Os01g0743300 (Os01g0743300 protein), Oryza sativa

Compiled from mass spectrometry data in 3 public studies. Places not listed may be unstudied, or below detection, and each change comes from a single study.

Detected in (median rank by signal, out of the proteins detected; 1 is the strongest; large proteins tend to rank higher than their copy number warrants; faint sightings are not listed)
seed	#1200 of 6000 (1 study)
leaf	#2300 of 7700 (2 studies, 1500 to 3100)
seedling	#2300 of 4200 (1 study)